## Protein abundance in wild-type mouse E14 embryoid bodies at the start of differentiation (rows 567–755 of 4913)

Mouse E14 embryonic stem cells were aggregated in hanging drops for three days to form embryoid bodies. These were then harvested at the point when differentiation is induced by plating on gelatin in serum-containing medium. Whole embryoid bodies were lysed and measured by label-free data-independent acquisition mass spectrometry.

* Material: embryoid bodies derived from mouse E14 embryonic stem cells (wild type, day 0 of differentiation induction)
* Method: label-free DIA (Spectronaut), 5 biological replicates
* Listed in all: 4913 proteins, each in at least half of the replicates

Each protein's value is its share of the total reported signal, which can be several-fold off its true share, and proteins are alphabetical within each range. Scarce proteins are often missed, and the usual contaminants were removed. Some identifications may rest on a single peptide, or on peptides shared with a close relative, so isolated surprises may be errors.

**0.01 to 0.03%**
{"symbol": "Abce1", "accession": "P61222", "description": "ATP-binding cassette sub-family E member 1"}
{"symbol": "Abcf1", "accession": "Q6P542", "description": "ATP-binding cassette sub-family F member 1"}
{"symbol": "Acat2", "accession": "Q8CAY6", "description": "Acetyl-CoA acetyltransferase, cytosolic"}
{"symbol": "Acot7", "accession": "Q91V12", "description": "Cytosolic acyl coenzyme A thioester hydrolase"}
{"symbol": "Actl6a", "accession": "Q9Z2N8", "description": "Actin-like protein 6A"}
{"symbol": "Actr3", "accession": "Q99JY9", "description": "Actin-related protein 3"}
{"symbol": "Adrm1", "accession": "Q9JKV1", "description": "Proteasomal ubiquitin receptor ADRM1"}
{"symbol": "Adss2", "accession": "P46664", "description": "Adenylosuccinate synthetase isozyme 2"}
{"symbol": "Aimp1", "accession": "P31230", "description": "Aminoacyl tRNA synthase complex-interacting multifunctional protein 1"}
{"symbol": "Akr1a1", "accession": "Q9JII6", "description": "Aldo-keto reductase family 1 member A1"}
{"symbol": "Alpl", "accession": "P09242", "description": "Alkaline phosphatase, tissue-nonspecific isozyme"}
{"symbol": "Alyref", "accession": "O08583", "description": "THO complex subunit 4"}
{"symbol": "Ank3", "accession": "G5E8K5", "description": "Ankyrin-3"}
{"symbol": "Anp32e", "accession": "P97822", "description": "Acidic leucine-rich nuclear phosphoprotein 32 family member E"}
{"symbol": "Api5", "accession": "O35841", "description": "Apoptosis inhibitor 5"}
{"symbol": "Apoe", "accession": "P08226", "description": "Apolipoprotein E"}
{"symbol": "Arf4", "accession": "P61750", "description": "ADP-ribosylation factor 4"}
{"symbol": "Arhgef1", "accession": "Q61210", "description": "Rho guanine nucleotide exchange factor 1"}
{"symbol": "Arpc3", "accession": "Q9JM76", "description": "Actin-related protein 2/3 complex subunit 3"}
{"symbol": "Arpp19", "accession": "P56212", "description": "cAMP-regulated phosphoprotein 19"}
{"symbol": "Atox1", "accession": "O08997", "description": "Copper transport protein ATOX1"}
{"symbol": "Atp1b1", "accession": "P14094", "description": "Sodium/potassium-transporting ATPase subunit beta-1"}
{"symbol": "Atp2a2", "accession": "O55143", "description": "Sarcoplasmic/endoplasmic reticulum calcium ATPase 2"}
{"symbol": "Atp5f1e", "accession": "P56382", "description": "ATP synthase F(1) complex subunit epsilon, mitochondrial"}
{"symbol": "Atp5mg", "accession": "Q9CPQ8", "description": "ATP synthase F(0) complex subunit g, mitochondrial"}
{"symbol": "Atp5pb", "accession": "Q9CQQ7", "description": "ATP synthase peripheral stalk subunit b, mitochondrial"}
{"symbol": "Atxn10", "accession": "P28658", "description": "Ataxin-10"}
{"symbol": "Bclaf1", "accession": "Q8K019", "description": "Bcl-2-associated transcription factor 1"}
{"symbol": "Calu", "accession": "O35887", "description": "Calumenin"}
{"symbol": "Cap1", "accession": "P40124", "description": "Adenylyl cyclase-associated protein 1"}
{"symbol": "Cbx5", "accession": "Q61686", "description": "Chromobox protein homolog 5"}
{"symbol": "Cdc5l", "accession": "Q6A068", "description": "Cell division cycle 5-like protein"}
{"symbol": "Cdv3", "accession": "Q4VAA2", "description": "Protein CDV3"}
{"symbol": "Ciapin1", "accession": "Q8WTY4", "description": "Anamorsin"}
{"symbol": "Clta", "accession": "O08585", "description": "Clathrin light chain A"}
{"symbol": "Cpsf4", "accession": "Q8BQZ5", "description": "Cleavage and polyadenylation specificity factor subunit 4"}
{"symbol": "Ctnna1", "accession": "P26231", "description": "Catenin alpha-1"}
{"symbol": "Ctsd", "accession": "P18242", "description": "Cathepsin D"}
{"symbol": "Cyb5r3", "accession": "Q9DCN2", "description": "NADH-cytochrome b5 reductase 3"}
{"symbol": "Dbi", "accession": "P31786", "description": "Acyl-CoA-binding protein"}
{"symbol": "Dek", "accession": "Q7TNV0", "description": "Protein DEK"}
{"symbol": "Dhx15", "accession": "O35286", "description": "ATP-dependent RNA helicase DHX15"}
{"symbol": "Dlat", "accession": "Q8BMF4", "description": "Dihydrolipoyllysine-residue acetyltransferase component of pyruvate dehydrogenase complex, mitochondrial"}
{"symbol": "Dnaja1", "accession": "P63037", "description": "DnaJ homolog subfamily A member 1"}
{"symbol": "Dnaja2", "accession": "Q9QYJ0", "description": "DnaJ homolog subfamily A member 2"}
{"symbol": "Dnajc11", "accession": "Q5U458", "description": "DnaJ homolog subfamily C member 11"}
{"symbol": "Dnajc8", "accession": "Q6NZB0", "description": "DnaJ homolog subfamily C member 8"}
{"symbol": "Dnpep", "accession": "Q9Z2W0", "description": "Aspartyl aminopeptidase"}
{"symbol": "Dtymk", "accession": "P97930", "description": "Thymidylate kinase"}
{"symbol": "Dync1h1", "accession": "Q9JHU4", "description": "Cytoplasmic dynein 1 heavy chain 1"}
{"symbol": "Eif1ax", "accession": "Q8BMJ3", "description": "Eukaryotic translation initiation factor 1A, X-chromosomal"}
{"symbol": "Eif2s3x", "accession": "Q9Z0N1", "description": "Eukaryotic translation initiation factor 2 subunit 3, X-linked"}
{"symbol": "Eif2s3y", "accession": "Q9Z0N2", "description": "Eukaryotic translation initiation factor 2 subunit 3, Y-linked"}
{"symbol": "Eif3d", "accession": "O70194", "description": "Eukaryotic translation initiation factor 3 subunit D"}
{"symbol": "Eif3h", "accession": "Q91WK2", "description": "Eukaryotic translation initiation factor 3 subunit H"}
{"symbol": "Eif3i", "accession": "Q9QZD9", "description": "Eukaryotic translation initiation factor 3 subunit I"}
{"symbol": "Eif3k", "accession": "Q9DBZ5", "description": "Eukaryotic translation initiation factor 3 subunit K"}
{"symbol": "Eif4e", "accession": "P63073", "description": "Eukaryotic translation initiation factor 4E"}
{"symbol": "Eif4g1", "accession": "Q6NZJ6", "description": "Eukaryotic translation initiation factor 4 gamma 1"}
{"symbol": "Elob", "accession": "P62869", "description": "Elongin-B"}
{"symbol": "Erp29", "accession": "P57759", "description": "Endoplasmic reticulum resident protein 29"}
{"symbol": "Ezr", "accession": "P26040", "description": "Ezrin"}
{"symbol": "Farsb", "accession": "Q9WUA2", "description": "Phenylalanine--tRNA ligase beta subunit"}
{"symbol": "Fastkd5", "accession": "Q7TMV3", "description": "FAST kinase domain-containing protein 5, mitochondrial"}
{"symbol": "Fbxo22", "accession": "Q78JE5", "description": "F-box only protein 22"}
{"symbol": "Fbxw7", "accession": "Q8VBV4", "description": "F-box/WD repeat-containing protein 7"}
{"symbol": "Fen1", "accession": "P39749", "description": "Flap endonuclease 1"}
{"symbol": "Fh", "accession": "P97807", "description": "Fumarate hydratase, mitochondrial"}
{"symbol": "Ftl1", "accession": "P29391", "description": "Ferritin light chain 1"}
{"symbol": "Fxr2", "accession": "Q9WVR4", "description": "RNA-binding protein FXR2"}
{"symbol": "Gnai2", "accession": "P08752", "description": "Guanine nucleotide-binding protein G(i) subunit alpha-2"}
{"symbol": "Gnb2", "accession": "P62880", "description": "Guanine nucleotide-binding protein G(I)/G(S)/G(T) subunit beta-2"}
{"symbol": "Gnb3", "accession": "Q61011", "description": "Guanine nucleotide-binding protein G(I)/G(S)/G(T) subunit beta-3"}
{"symbol": "Gnpda1", "accession": "O88958", "description": "Glucosamine-6-phosphate deaminase 1"}
{"symbol": "Gps1", "accession": "Q99LD4", "description": "COP9 signalosome complex subunit 1"}
{"symbol": "Gspt1", "accession": "Q8R050", "description": "Eukaryotic peptide chain release factor GTP-binding subunit ERF3A"}
{"symbol": "Gtf2a1", "accession": "Q99PM3", "description": "Transcription initiation factor IIA subunit 1"}
{"symbol": "Gtf3c4", "accession": "Q8BMQ2", "description": "General transcription factor 3C polypeptide 4"}
{"symbol": "H3-5/H3-3a", "accession": "P02301", "description": "Histone H3.3C"}
{"symbol": "Hars1", "accession": "Q61035", "description": "Histidine--tRNA ligase, cytoplasmic"}
{"symbol": "Hells", "accession": "Q60848", "description": "Lymphocyte-specific helicase"}
{"symbol": "Hmgn1", "accession": "P18608", "description": "Non-histone chromosomal protein HMG-14"}
{"symbol": "Hnrnpul2", "accession": "Q00PI9", "description": "Heterogeneous nuclear ribonucleoprotein U-like protein 2"}
{"symbol": "Hsd17b10", "accession": "O08756", "description": "3-hydroxyacyl-CoA dehydrogenase type-2"}
{"symbol": "Idh2", "accession": "P54071", "description": "Isocitrate dehydrogenase [NADP], mitochondrial"}
{"symbol": "Idh3g", "accession": "P70404", "description": "Isocitrate dehydrogenase [NAD] subunit gamma 1, mitochondrial"}
{"symbol": "Idi1", "accession": "P58044", "description": "Isopentenyl-diphosphate Delta-isomerase 1"}
{"symbol": "Ilf3", "accession": "Q9Z1X4", "description": "Interleukin enhancer-binding factor 3"}
{"symbol": "Ipo4", "accession": "Q8VI75", "description": "Importin-4"}
{"symbol": "Ipo7", "accession": "Q9EPL8", "description": "Importin-7"}
{"symbol": "Khdrbs1", "accession": "Q60749", "description": "KH domain-containing, RNA-binding, signal transduction-associated protein 1"}
{"symbol": "Kpna3", "accession": "O35344", "description": "Importin subunit alpha-4"}
{"symbol": "Lars1", "accession": "Q8BMJ2", "description": "Leucine--tRNA ligase, cytoplasmic"}
{"symbol": "Lasp1", "accession": "Q61792", "description": "LIM and SH3 domain protein 1"}
{"symbol": "Letm1", "accession": "Q9Z2I0", "description": "Mitochondrial proton/calcium exchanger protein"}
{"symbol": "Lsm3", "accession": "P62311", "description": "U6 snRNA-associated Sm-like protein LSm3"}
{"symbol": "Lsm6", "accession": "P62313", "description": "U6 snRNA-associated Sm-like protein LSm6"}
{"symbol": "Macroh2a1", "accession": "Q9QZQ8", "description": "Core histone macro-H2A.1"}
{"symbol": "Mad2l1", "accession": "Q9Z1B5", "description": "Mitotic spindle assembly checkpoint protein MAD2A"}
{"symbol": "Map1lc3b", "accession": "Q9CQV6", "description": "Microtubule-associated protein 1 light chain 3 beta"}
{"symbol": "Mapk1", "accession": "P63085", "description": "Mitogen-activated protein kinase 1"}
{"symbol": "Mat2b", "accession": "Q99LB6", "description": "Methionine adenosyltransferase 2 subunit beta"}
{"symbol": "Mrto4", "accession": "Q9D0I8", "description": "mRNA turnover protein 4 homolog"}
{"symbol": "Mtfr1l", "accession": "Q9CWE0", "description": "Mitochondrial fission regulator 1-like"}
{"symbol": "Mthfd1l", "accession": "Q3V3R1", "description": "Monofunctional C1-tetrahydrofolate synthase, mitochondrial"}
{"symbol": "Mtrex", "accession": "Q9CZU3", "description": "Exosome RNA helicase MTR4"}
{"symbol": "Nop58", "accession": "Q6DFW4", "description": "Nucleolar protein 58"}
{"symbol": "Npepps", "accession": "Q11011", "description": "Puromycin-sensitive aminopeptidase"}
{"symbol": "Nsmce3", "accession": "Q9CPR8", "description": "Non-structural maintenance of chromosomes element 3 homolog"}
{"symbol": "Nsun2", "accession": "Q1HFZ0", "description": "RNA cytosine C(5)-methyltransferase NSUN2"}
{"symbol": "Nudt21", "accession": "Q9CQF3", "description": "Cleavage and polyadenylation specificity factor subunit 5"}
{"symbol": "Nup93", "accession": "Q8BJ71", "description": "Nuclear pore complex protein Nup93"}
{"symbol": "Oat", "accession": "P29758", "description": "Ornithine aminotransferase, mitochondrial"}
{"symbol": "Ola1", "accession": "Q9CZ30", "description": "Obg-like ATPase 1"}
{"symbol": "P4ha2", "accession": "Q60716", "description": "Prolyl 4-hydroxylase subunit alpha-2"}
{"symbol": "Pdap1", "accession": "Q3UHX2", "description": "28 kDa heat- and acid-stable phosphoprotein"}
{"symbol": "Pdhb", "accession": "Q9D051", "description": "Pyruvate dehydrogenase E1 component subunit beta, mitochondrial"}
{"symbol": "Pfdn1", "accession": "Q9CWM4", "description": "Prefoldin subunit 1"}
{"symbol": "Pgls", "accession": "Q9CQ60", "description": "6-phosphogluconolactonase"}
{"symbol": "Plekhf1", "accession": "Q3TB82", "description": "Pleckstrin homology domain-containing family F member 1"}
{"symbol": "Plp2", "accession": "Q9R1Q7", "description": "Proteolipid protein 2"}
{"symbol": "Ppa1", "accession": "Q9D819", "description": "Inorganic pyrophosphatase"}
{"symbol": "Ppm1g", "accession": "Q61074", "description": "Protein phosphatase 1G"}
{"symbol": "Ppp1ca", "accession": "P62137", "description": "Serine/threonine-protein phosphatase PP1-alpha catalytic subunit"}
{"symbol": "Ppp1r11", "accession": "Q8K1L5", "description": "E3 ubiquitin-protein ligase PPP1R11"}
{"symbol": "Ppp2r2a", "accession": "Q6P1F6", "description": "Serine/threonine-protein phosphatase 2A 55 kDa regulatory subunit B alpha isoform"}
{"symbol": "Prdx3", "accession": "P20108", "description": "Thioredoxin-dependent peroxide reductase, mitochondrial"}
{"symbol": "Prpf8", "accession": "Q99PV0", "description": "Pre-mRNA-processing-splicing factor 8"}
{"symbol": "Psmb7", "accession": "P70195", "description": "Proteasome subunit beta type-7"}
{"symbol": "Psmc1", "accession": "P62192", "description": "26S proteasome regulatory subunit 4"}
{"symbol": "Psmc4", "accession": "P54775", "description": "26S proteasome regulatory subunit 6B"}
{"symbol": "Psmd1", "accession": "Q3TXS7", "description": "26S proteasome non-ATPase regulatory subunit 1"}
{"symbol": "Psmd12", "accession": "Q9D8W5", "description": "26S proteasome non-ATPase regulatory subunit 12"}
{"symbol": "Psmd2", "accession": "Q8VDM4", "description": "26S proteasome non-ATPase regulatory subunit 2"}
{"symbol": "Psmd4", "accession": "O35226", "description": "26S proteasome non-ATPase regulatory subunit 4"}
{"symbol": "Puf60", "accession": "Q3UEB3", "description": "Poly(U)-binding-splicing factor PUF60"}
{"symbol": "Pycr2", "accession": "Q922Q4", "description": "Pyrroline-5-carboxylate reductase 2"}
{"symbol": "Rab5a", "accession": "Q9CQD1", "description": "Ras-related protein Rab-5A"}
{"symbol": "Rad23a", "accession": "P54726", "description": "UV excision repair protein RAD23 homolog A"}
{"symbol": "Rars1", "accession": "Q9D0I9", "description": "Arginine--tRNA ligase, cytoplasmic"}
{"symbol": "Rbm14", "accession": "Q8C2Q3", "description": "RNA-binding protein 14"}
{"symbol": "Rbm3", "accession": "O89086", "description": "RNA-binding protein 3"}
{"symbol": "Rbm39", "accession": "Q8VH51", "description": "RNA-binding protein 39"}
{"symbol": "Rbm8a", "accession": "Q9CWZ3", "description": "RNA-binding protein 8A"}
{"symbol": "Rcc1", "accession": "Q8VE37", "description": "Regulator of chromosome condensation"}
{"symbol": "Rnps1", "accession": "Q99M28", "description": "RNA-binding protein with serine-rich domain 1"}
{"symbol": "Rpa1", "accession": "Q8VEE4", "description": "Replication protein A 70 kDa DNA-binding subunit"}
{"symbol": "Rpl22l1", "accession": "Q9D7S7", "description": "Ribosomal protein eL22-like 1"}
{"symbol": "Rpn1", "accession": "Q91YQ5", "description": "Dolichyl-diphosphooligosaccharide--protein glycosyltransferase subunit 1"}
{"symbol": "Rrm1", "accession": "P07742", "description": "Ribonucleoside-diphosphate reductase large subunit"}
{"symbol": "Sdha", "accession": "Q8K2B3", "description": "Succinate dehydrogenase [ubiquinone] flavoprotein subunit, mitochondrial"}
{"symbol": "Sec61b", "accession": "Q9CQS8", "description": "Protein transport protein Sec61 subunit beta"}
{"symbol": "Septin2", "accession": "P42208", "description": "Septin-2"}
{"symbol": "Septin7", "accession": "O55131", "description": "Septin-7"}
{"symbol": "Serpinh1", "accession": "P19324", "description": "Serpin H1"}
{"symbol": "Skp1", "accession": "Q9WTX5", "description": "S-phase kinase-associated protein 1"}
{"symbol": "Slc2a1", "accession": "P17809", "description": "Solute carrier family 2, facilitated glucose transporter member 1"}
{"symbol": "Smarca5", "accession": "Q91ZW3", "description": "SWI/SNF-related matrix-associated actin-dependent regulator of chromatin subfamily A member 5"}
{"symbol": "Snrpa1", "accession": "P57784", "description": "U2 small nuclear ribonucleoprotein A'"}
{"symbol": "Snrpd1", "accession": "P62315", "description": "Small nuclear ribonucleoprotein Sm D1"}
{"symbol": "Sod2", "accession": "P09671", "description": "Superoxide dismutase [Mn], mitochondrial"}
{"symbol": "Srrm2", "accession": "Q8BTI8", "description": "Serine/arginine repetitive matrix protein 2"}
{"symbol": "Srrt", "accession": "Q99MR6", "description": "Serrate RNA effector molecule homolog"}
{"symbol": "Ssr1", "accession": "Q9CY50", "description": "Translocon-associated protein subunit alpha"}
{"symbol": "Stoml2", "accession": "Q99JB2", "description": "Stomatin-like protein 2, mitochondrial"}
{"symbol": "Sumo2", "accession": "P61957", "description": "Small ubiquitin-related modifier 2"}
{"symbol": "Tars1", "accession": "Q9D0R2", "description": "Threonine--tRNA ligase 1, cytoplasmic"}
{"symbol": "Tcea1", "accession": "P10711", "description": "Transcription elongation factor A protein 1"}
{"symbol": "Tfrc", "accession": "Q62351", "description": "Transferrin receptor protein 1"}
{"symbol": "Timm13", "accession": "P62075", "description": "Mitochondrial import inner membrane translocase subunit Tim13"}
{"symbol": "Tomm22", "accession": "Q9CPQ3", "description": "Mitochondrial import receptor subunit TOM22 homolog"}
{"symbol": "Tomm40", "accession": "Q9QYA2", "description": "Mitochondrial import receptor subunit TOM40 homolog"}
{"symbol": "Top1", "accession": "Q04750", "description": "DNA topoisomerase 1"}
{"symbol": "Tra2b", "accession": "P62996", "description": "Transformer-2 protein homolog beta"}
{"symbol": "Trap1", "accession": "Q9CQN1", "description": "Heat shock protein 75 kDa, mitochondrial"}
{"symbol": "Trmt112", "accession": "Q9DCG9", "description": "Multifunctional methyltransferase subunit TRM112-like protein"}
{"symbol": "Tufm", "accession": "Q8BFR5", "description": "Elongation factor Tu, mitochondrial"}
{"symbol": "Txnl1", "accession": "Q8CDN6", "description": "Thioredoxin-like protein 1"}
{"symbol": "Ubxn1", "accession": "Q922Y1", "description": "UBX domain-containing protein 1"}
{"symbol": "Uhrf1", "accession": "Q8VDF2", "description": "E3 ubiquitin-protein ligase UHRF1"}
{"symbol": "Upf1", "accession": "Q9EPU0", "description": "Regulator of nonsense transcripts 1"}
{"symbol": "Upp1", "accession": "P52624", "description": "Uridine phosphorylase 1"}
{"symbol": "Uqcrc1", "accession": "Q9CZ13", "description": "Cytochrome b-c1 complex subunit 1, mitochondrial"}
{"symbol": "Uqcrc2", "accession": "Q9DB77", "description": "Cytochrome b-c1 complex subunit 2, mitochondrial"}
{"symbol": "Usp10", "accession": "P52479", "description": "Ubiquitin carboxyl-terminal hydrolase 10"}
{"symbol": "Vps35", "accession": "Q9EQH3", "description": "Vacuolar protein sorting-associated protein 35"}
{"symbol": "Xpo1", "accession": "Q6P5F9", "description": "Exportin-1"}
{"symbol": "Yars1", "accession": "Q91WQ3", "description": "Tyrosine--tRNA ligase, cytoplasmic"}
{"symbol": "Znf207", "accession": "Q9JMD0", "description": "BUB3-interacting and GLEBS motif-containing protein ZNF207"}